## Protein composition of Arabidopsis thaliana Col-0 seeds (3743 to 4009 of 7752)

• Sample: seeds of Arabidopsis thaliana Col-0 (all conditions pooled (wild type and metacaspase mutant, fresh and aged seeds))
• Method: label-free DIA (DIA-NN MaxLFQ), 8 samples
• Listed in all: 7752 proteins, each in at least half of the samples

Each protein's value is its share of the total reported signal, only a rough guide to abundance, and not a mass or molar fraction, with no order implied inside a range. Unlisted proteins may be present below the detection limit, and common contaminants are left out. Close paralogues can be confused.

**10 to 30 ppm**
1g52420 (AT3g15940/MVC8_7) [Q9LSB5]; ABC1K3 (Protein ACTIVITY OF BC1 COMPLEX KINASE 3, chloroplastic) [Q9MA15]; ABCA2 (ABC transporter A family member 2) [Q84K47]; AL3 (PHD finger protein ALFIN-LIKE 3) [Q9M2B4]; AOC3 (Allene oxide cyclase 3, chloroplastic) [Q9LS01]; APE1 (Acclimation of photosynthesis to environment) [Q2HIR7]; APF1 (Aspartyl protease family protein 1) [Q8VYV9]; ASMT (Acetylserotonin O-methyltransferase) [Q9T003]; At1g02700 (GATA transcription factor-like protein) [Q9FWY8]; At1g04290 (F19P19.27 protein) [P93828]; At1g07360 (Zinc finger CCCH domain-containing protein 4) [Q9LNV5]; At1g13190 (F3F19.21 protein) [Q9SAF2]; At1g20050 (Probable 3-beta-hydroxysteroid-Delta(8),Delta(7)-isomerase) [O48962]; At1g21400 (2-oxoisovalerate dehydrogenase subunit alpha 1, mitochondrial) [Q9LPL5]; At1g23100 (Protein groES) [Q8LDC9]; At1g23180 (ARM repeat superfamily protein) [Q8H0U3]; At1g28150 (UPF0426 protein At1g28150, chloroplastic) [Q9FZ89]; At1g29470 (Probable methyltransferase PMT24) [Q6NPR7]; At1g29980 (DUF642 domain-containing protein) [F4I378]; At1g44835 (YbaK/aminoacyl-tRNA synthetase-associated domain-containing protein) [Q8GXG9]; At1g56100 (Plant invertase/pectin methylesterase inhibitor superfamily protein) [F4I3J7]; At1g64840 (F-box/kelch-repeat protein At1g64840) [Q9XIR1]; At1g64890 (Probable folate-biopterin transporter 7) [Q9XIQ7]; At1g68070 (RING-type E3 ubiquitin transferase) [Q9C9X1]; At1g71170 (Probable 3-hydroxyisobutyrate dehydrogenase-like 2, mitochondrial) [Q9C991]; At1g71350 (Eukaryotic translation initiation factor SUI1 family protein) [Q0WUR1]; At1g72190 (D-isomer specific 2-hydroxyacid dehydrogenase family protein) [F4IBQ3]; At1g75760 (At1g75760) [Q84TL5]; At1g77550 (At1g77550) [Q6IDC7]; At1g80930 (At1g80930/F23A5_23) [Q9SAG7].
At2g01220 (Nucleotidylyl transferase superfamily protein) [F4IM97]; At2g03505 (Carbohydrate-binding X8 domain superfamily protein) [A0A1P8AZV6]; AT2G04280.1 (At2g04280) [Q9SI07]; At2g04940 (Phospholipid scramblase) [Q9SI32]; At2g16940 (Splicing factor, CC1-like protein) [F4ILE0]; At2g18630 (UPF0496 protein At2g18630) [Q56XQ0]; At2g20490 (H/ACA ribonucleoprotein complex subunit 3-like protein) [Q93XX8]; At2g23540 (GDSL esterase/lipase At2g23540) [O80470]; At2g25310 (ER membrane protein complex subunit-like protein (DUF2012)) [Q84JM6]; At2g35820 (Ureidoglycolate hydrolase) [A0A1P8B223]; At2g36300 (Protein YIP) [Q9SJM8]; At2g36670 (Eukaryotic aspartyl protease family protein) [A0A1P8AXQ7]; At2g39795 (Uncharacterized protein At2g39795, mitochondrial) [Q8W487]; At2g39805 (Protein YIP) [Q8RXL0]; At2g45500 (microtubule-severing ATPase) [A0A1P8AX50]; At3g01850 (Ribulose-phosphate 3-epimerase) [Q94K13]; At3g03060 (P-loop containing nucleoside triphosphate hydrolases superfamily protein) [Q0WVF7]; At3g03341 (Cold-regulated protein) [Q1G3B4]; At3g04190 (Germin-like protein subfamily 1 member 5) [Q9M8X5]; At3g16850 (Pectin lyase-like superfamily protein) [Q94C86]; At3g44620 (acid phosphatase) [F4J355]; At3g52570 (AT3g52570/F22O6_50) [Q8VXV0]; At3g57785 (ESSS subunit of NADH:ubiquinone oxidoreductase (Complex I) protein) [Q8L3S7]; At3g59780 (Rhodanese/Cell cycle control phosphatase superfamily protein) [F4J9G2]; At3g61080 (Protein-ribulosamine 3-kinase, chloroplastic) [Q9LEW8]; At4g26910 (Dihydrolipoyllysine-residue succinyltransferase component of 2-oxoglutarate dehydrogenase complex 2, mitochondrial) [Q8H107]; At4g30220 (Probable small nuclear ribonucleoprotein F) [Q9SUM2]; At4g31330 (Uncharacterized protein At4g31330) [Q9C5C1]; At4g31490 (Coatomer subunit beta-2) [Q9SV20]; At4g31790 (Probable diphthine methyl ester synthase) [O81769].
At4g32750 (At4g32750) [Q8LA21]; At4g32960 (BRISC and BRCA1-A complex member 1) [O82638]; At4g38670 (Pathogenesis-related thaumatin superfamily protein) [A8MS42]; At5g11500 (Coiled-coil protein) [F4JXW2]; At5g11910 (Alpha/beta-Hydrolases superfamily protein) [A0A1P8BG34]; At5g15270 (RNA-binding KH domain-containing protein) [Q0WNX3]; At5g17010 (D-xylose-proton symporter-like 2) [Q6AWX0]; At5g24460 (RING-H2 zinc finger protein) [Q9FGE4]; At5g38890 (At5g38890) [A2RVT9]; At5g55050 (GDSL esterase/lipase At5g55050) [Q9FIA1]; ATG8C (Autophagy-related protein 8c) [Q8S927]; ATGLSA1 (DnaJ and Myb-like DNA-binding domain-containing protein) [F4J6A8]; ATSEC62 (Translocation protein SEC62) [F4IWB6]; ATSYF2 (Pre-mRNA-splicing factor SYF2) [Q9ZVX7]; ATTI1 (Defensin-like protein 195) [Q42328]; ATTI3 (Defensin-like protein 194) [O22867]; AUXILIN-LIKE3 (At1g21660) [Q9XI12]; BAN (Anthocyanidin reductase) [Q9SEV0]; BIG2 (Brefeldin A-inhibited guanine nucleotide-exchange protein 2) [Q9LZX8]; BOLA2 (Protein BOLA2) [Q9FIC3]; BON2 (Protein BONZAI 2) [Q5S1W2]; CALS10 (Callose synthase 10) [Q9SJM0]; CBBY (CBBY-like protein) [Q94K71]; CCR4-6 (Carbon catabolite repressor protein 4 homolog 6) [Q8VYU4]; CCT6B (T-complex protein 1 subunit zeta 2) [Q8L7N0]; CDC73 (Protein CDC73 homolog) [Q9LJ87]; CHL (Chloroplastic lipocalin) [Q9STS7]; CM2 (Chorismate mutase 2) [Q9S7H4]; COG4 (Conserved oligomeric Golgi complex subunit 4) [Q8L838]; COX5B-2 (Cytochrome c oxidase subunit 5b-2, mitochondrial) [Q9SSB8].
CRRSP38 (Cysteine-rich repeat secretory protein 38) [Q9LRJ9]; CSN6A (COP9 signalosome complex subunit 6a) [Q8W206]; CUL3A (Cullin-3A) [Q9ZVH4]; CYP19-2 (Peptidyl-prolyl cis-trans isomerase CYP19-2) [Q9SKQ0]; CYP71B34 (Cytochrome P450 71B34) [Q9LIP6]; DBR1 (Lariat debranching enzyme) [Q94K01]; DEGP14 (Putative protease Do-like 14) [Q3E6S8]; DEGP7 (Protease Do-like 7) [Q8RY22]; DGAT1 (Diacylglycerol O-acyltransferase 1) [Q9SLD2]; DHS (Deoxyhypusine synthase) [Q9FI94]; DRG2 (Developmentally-regulated G-protein 2) [Q9CAI1]; DRM1 (Dormancy-associated protein 1) [B9DGG8]; DSK2A (Ubiquitin domain-containing protein DSK2a) [Q9SII9]; DSK2B (Ubiquitin domain-containing protein DSK2b) [Q9SII8]; DTX24 (Protein DETOXIFICATION 24) [F4J158]; DXO1 (NAD-capped RNA hydrolase DXO1) [Q8RY73]; EAP3 (Protein ENDOPLASMIC RETICULUM-ARRESTED PEN3) [Q9S7R7]; EDD1 (Glycine--tRNA ligase, chloroplastic/mitochondrial 2) [Q8L785]; ELP1 (Elongator complex protein 1) [Q9FNA4]; ELP5 (Elongator complex protein 5) [F4IQJ2]; ENY (Zinc finger protein ENHYDROUS) [Q9LVQ7]; ERD2B (ER lumen protein-retaining receptor B) [Q8VWI1]; ESP3 (Pre-mRNA-splicing factor ATP-dependent RNA helicase DEAH1) [Q8VY00]; EXO84C (Exocyst complex component EXO84C) [Q9SY60]; EXPB1 (Expansin-B1) [Q9SKU2]; F11F8_28 (Alpha/beta-Hydrolases superfamily protein) [Q9SF34]; F3C22_60 (At3g52660) [Q9LXJ8]; FIM5 (Fimbrin-5) [Q9FKI0]; FK (Delta(14)-sterol reductase) [Q9LDR4]; FKBP20-1 (Peptidyl-prolyl cis-trans isomerase FKBP20-1) [Q9M2S7].
FKFBP (6-phosphofructo-2-kinase/fructose-2,6-bisphosphatase) [Q9MB58]; FLN2 (Fructokinase-like 2, chloroplastic) [F4I0K2]; FLS1 (Flavonol synthase/flavanone 3-hydroxylase) [Q96330]; FOLD1 (Bifunctional protein FolD 1, mitochondrial) [A2RVV7]; FREE1 (Protein FREE1) [Q9ASS2]; FRG3 (SNF2 domain-containing protein / helicase domain-containing protein / zinc finger protein-like protein) [F4J2R0]; FTCD-L (Formiminotransferase cyclodeaminase-like protein) [Q9SKT4]; FTSH12 (ATP-dependent zinc metalloprotease FTSH 12, chloroplastic) [Q9SAJ3]; FTSHI2 (Probable inactive ATP-dependent zinc metalloprotease FTSHI 2, chloroplastic) [A8MPR5]; GET1 (Protein GET1) [Q1H5D2]; GGT1 (Glutathione hydrolase 1) [Q8VYW6]; GLP1 (Germin-like protein subfamily 3 member 1) [P94040]; GPC1 (Glycerophosphocholine acyltransferase 1) [Q9FJB4]; GPN3 (GPN-loop GTPase 3) [Q8W4C1]; GPX3 (Probable glutathione peroxidase 3, mitochondrial) [O22850]; GSNAP (Gamma-soluble NSF attachment protein) [Q9SPE5]; GSTU26 (Glutathione S-transferase U26) [Q9SHH8]; HEME2 (Uroporphyrinogen decarboxylase 2, chloroplastic) [O22886]; HISN6A/HISN6B (Histidinol-phosphate aminotransferase 1, chloroplastic) [B9DHD3]; HRU1 (Adenine nucleotide alpha hydrolases-like superfamily protein) [Q9M9P5]; HTD1 (Protein HEAT STRESS TOLERANT DWD 1) [Q9ZUN8]; ICU11 (2-oxoglutarate and iron-dependent oxygenase domain-containing protein ICU11) [Q3ED68]; IDH2 (Isocitrate dehydrogenase [NAD] regulatory subunit 2, mitochondrial) [P93032]; IDH6 (Isocitrate dehydrogenase [NAD] catalytic subunit 6, mitochondrial) [Q8LG77]; IQD2 (Protein IQ-DOMAIN 2) [Q93ZH7]; ISA1 (Isoamylase 1, chloroplastic) [O04196]; KEU (SNARE-interacting protein KEULE) [Q9C5X3]; LCD (L-cysteine desulfhydrase) [Q9M1R1]; LETM2 (Mitochondrial proton/calcium exchanger protein) [F4IBH5]; LIG1 (DNA ligase 1) [Q42572].
LIP2 (Triacylglycerol lipase 2) [Q67ZU1]; LRS1 (AT3g05090/T12H1_5) [Q93ZS6]; LRX3 (Leucine-rich repeat extensin-like protein 3) [Q9T0K5]; LSG1-2 (GTPase LSG1-2) [Q9SJF1]; LSM6B (Sm-like protein LSM36B) [O22823]; LTPG6 (Non-specific lipid transfer protein GPI-anchored 6) [F4I082]; LYK5 (Protein LYK5) [O22808]; LYSA1 (Diaminopimelate decarboxylase 1, chloroplastic) [Q949X7]; MAG5 (Protein transport protein SEC16A homolog) [Q9FGK9]; MAH20.14 (Calcium-binding EF hand family protein) [Q9FNN0]; MAK10 (MAK10 homologue) [A0A1P8B1N2]; MAK3 (N-alpha-acetyltransferase MAK3) [O80438]; MCI2.1 (P-loop containing nucleoside triphosphate hydrolases superfamily protein) [Q9FII8]; MFP1 (MAR-binding filament-like protein 1) [Q9LW85]; MIF21.11 (indole-3-glycerol-phosphate synthase) [Q9LUB2]; MIK19.18 (Insulinase (Peptidase family M16) protein) [A0A2H1ZE93]; MIP3 (Sec1 family domain-containing protein MIP3) [F4IP69]; MitHPPK/DHPS (Folate synthesis bifunctional protein, mitochondrial) [Q9SZV3]; MJB21.9 (glucan endo-1,3-beta-D-glucosidase) [Q8VY12]; MKP11.12 (Protein prenylyltransferase superfamily protein) [Q9FFI4]; MLP3.2 (Fanconi anemia group D2 protein) [Q8W482]; MNC17.5 (Elongin-C) [Q9FIG0]; MOP9.8 (Dipeptidyl peptidase IV-like protein) [Q9FNF6]; MORF5 (Multiple organellar RNA editing factor 5, chloroplastic/mitochondrial) [Q9C7Y2]; MOS14 (Transportin MOS14) [Q8GUL2]; MTG10.17 (ATP-dependent Clp protease ATP-binding subunit) [Q9FIS4]; NAC002 (NAC domain-containing protein 2) [Q39013]; NAT3 (Nucleobase-ascorbate transporter 3) [Q8GZD4]; NERD (Zinc finger CCCH domain-containing protein 19) [Q9SIV5]; NRPB1 (DNA-directed RNA polymerase II subunit RPB1) [P18616].
NUP133 (Nuclear pore complex protein NUP133) [F4IGA5]; OFUT1 (O-fucosyltransferase 1) [Q8W486]; OMR1 (Threonine dehydratase biosynthetic, chloroplastic) [Q9ZSS6]; OPT7 (Oligopeptide transporter 7) [O82485]; P4H5 (Prolyl 4-hydroxylase 5) [Q24JN5]; P67 (Pentatricopeptide repeat-containing protein At4g16390, chloroplastic) [Q8GWE0]; PAT24 (Protein S-acyltransferase 24) [Q52T38]; PDCD5 (Double-stranded DNA-binding family protein) [F4I354]; PDIL5-3 (Protein disulfide-isomerase 5-3) [Q9LJU2]; PER13 (Peroxidase 13) [O49293]; PEX11A (Peroxisomal membrane protein 11A) [Q9FZF1]; PFK4 (ATP-dependent 6-phosphofructokinase 4, chloroplastic) [Q9FKG3]; PGR (Protein PGR) [Q0WP96]; PLM (Protein PHLOEM UNLOADING MODULATOR) [Q9XIG2]; PMI1 (Mannose-6-phosphate isomerase 1) [Q9M884]; PMK (Phosphomevalonate kinase, peroxisomal) [Q9C6T1]; PPR336 (Small ribosomal subunit protein mS86 (rPPR1)) [Q8LE47]; PRMT13 (Probable histone-arginine methyltransferase 1.3) [Q84W92]; psaC (Photosystem I iron-sulfur center) [P62090]; PTAC17 (At1g80480) [Q9M8L6]; PTI11 (PTI1-like tyrosine-protein kinase 1) [Q8H1G6]; PUB4 (U-box domain-containing protein 4) [O22193]; PUR3 (Phosphoribosylglycinamide formyltransferase, chloroplastic) [P52422]; PYR1 (Abscisic acid receptor PYR1) [O49686]; RABA1F (Ras-related protein RABA1f) [Q9FJH0]; RABA5B (Ras-related protein RABA5b) [Q9SRS5]; RBP45C (Polyadenylate-binding protein RBP45C) [Q93W34]; RBP47A (Polyadenylate-binding protein RBP47A) [F4I3B3]; REC2 (Protein REDUCED CHLOROPLAST COVERAGE 2) [F4JKH6]; REIL2 (Cytoplasmic 60S subunit biogenesis factor REI1 homolog 2) [Q9ZQ18].
RFC1 (Replication factor C subunit 1) [Q9C587]; RGTA1 (Geranylgeranyl transferase type-2 subunit alpha 1) [Q8VYB7]; RHD3 (Protein ROOT HAIR DEFECTIVE 3) [P93042]; RLK7 (Receptor-like protein kinase 7) [F4I2N7]; RLP51 (Receptor-like protein 51) [Q9SN38]; RPL13 (Large ribosomal subunit protein uL13c) [Q9SYL9]; RPS10 (Small ribosomal subunit protein uS10m) [P42797]; RPS31 (Small ribosomal subunit protein bTHXc) [O80439]; RRA2 (Arabinosyltransferase RRA2) [Q9C9Q5]; RRP41 (Exosome complex component RRP41 homolog) [Q9SP08]; RTNLB5 (Reticulon-like protein B5) [O82352]; S1FA3 (DNA-binding protein S1FA3) [Q93VI0]; SAC3B (SAC3 family protein B) [F4JAU2]; SAC9 (Probable phosphoinositide phosphatase SAC9) [Q7XZU0]; SAM2 (S-adenosylmethionine synthase 2) [P17562]; SAV4 (ARM-repeat/Tetratricopeptide repeat (TPR)-like protein) [Q0WMT6]; SCL33 (Serine/arginine-rich SC35-like splicing factor SCL33) [Q9SEU4]; SDH4 (Succinate dehydrogenase subunit 4, mitochondrial) [Q941A0]; SEI1 (Seipin-1) [Q9FFD9]; SIA1 (Protein kinase superfamily protein) [F4JFM1]; SMC1 (Structural maintenance of chromosomes protein 1) [Q6Q1P4]; SMC3 (Structural maintenance of chromosomes protein 3) [Q56YN8]; SMU1 (Suppressor of mec-8 and unc-52 protein homolog 1) [Q8W117]; SOT12 (Cytosolic sulfotransferase 12) [P52839]; SPK1 (Guanine nucleotide exchange factor SPIKE 1) [Q8SAB7]; SPP (Stromal processing peptidase, chloroplastic) [Q9FIH8]; SPT6 (Transcription elongation factor SPT6 homolog) [A8MS85]; SRK2A (Serine/threonine-protein kinase SRK2A) [P43291]; SRP-54A (Signal recognition particle subunit SRP54 1) [P37106]; SSB2 (Nucleic acid-binding, OB-fold-like protein) [Q9LII1].
SYP21 (Syntaxin-21) [Q39233]; T20N10_10 (Ribosomal protein L1p/L10e family) [Q9LXT5]; T20O10_20 (Zinc metalloproteinase aureolysin) [Q9LYC9]; TFCD (Tubulin-folding cofactor D) [Q8L5R3]; TFIIS (Transcription elongation factor TFIIS) [Q9ZVH8]; TIC21 (Protein TIC 21, chloroplastic) [Q9SHU7]; TIM21 (Probable mitochondrial import inner membrane translocase subunit TIM21) [Q1G3L1]; TIM44-2 (Mitochondrial import inner membrane translocase subunit TIM44-2) [Q5XF06]; TIM9 (Mitochondrial import inner membrane translocase subunit TIM9) [Q9XGX9]; TMN9 (Transmembrane 9 superfamily member 9) [Q9C5N2]; TOL3 (TOM1-like protein 3) [Q9LPL6]; TOM5 (Mitochondrial import receptor subunit TOM5 homolog) [Q9SD80]; TOP1B (DNA topoisomerase 1 beta) [Q9FJ79]; TPR3 (Topless-related protein 3) [Q84JM4]; TTRAPPC2(L) (Trafficking protein particle complex subunit 2-like protein) [Q9SKS7]; TYRAAT2 (Arogenate dehydrogenase 2, chloroplastic) [Q9LMR3]; U2B'' (U2 small nuclear ribonucleoprotein B'') [O22922]; UBP24 (Ubiquitin carboxyl-terminal hydrolase 24) [Q9FPS3]; UGT74E2 (UDP-glycosyltransferase 74E2) [Q9SYK9]; VHA-a1 (V-type proton ATPase subunit a1) [Q8RWZ7]; VLN5 (Villin-5) [Q9LVC6]; VPS33 (Vacuolar protein-sorting-associated protein 33 homolog) [Q94KJ7]; VPS54 (Vacuolar protein sorting-associated protein 54, chloroplastic) [F4JT76]; VSR3 (Vacuolar-sorting receptor 3) [O80977]; WIT1 (WPP domain-interacting tail-anchored protein 1) [Q8L7E5]; XI-1 (Myosin-5) [Q39160]; ZEP (Zeaxanthin epoxidase, chloroplastic) [Q9FGC7].